## Schizosaccharomyces pombe mug31 – Meiotically up-regulated gene 31 protein

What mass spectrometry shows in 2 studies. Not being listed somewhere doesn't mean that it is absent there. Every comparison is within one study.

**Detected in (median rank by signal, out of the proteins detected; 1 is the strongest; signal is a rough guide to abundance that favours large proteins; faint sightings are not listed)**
cultured cells  no. 2100 of 3600 (1 study)

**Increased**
fission yeast p41-nmt1:slp1 cells grown in EMM; thiamine (4 h, slp1 repression) vs 0 h: 1.7x (n=4)
fission yeast p41-nmt1:slp1 cells grown in EMM; thiamine (5 h, slp1 repression) vs 0 h: 1.6x (n=4)
fission yeast p41-nmt1:slp1 cells grown in EMM; thiamine (6 h, slp1 repression) vs 0 h: 1.5x (n=4)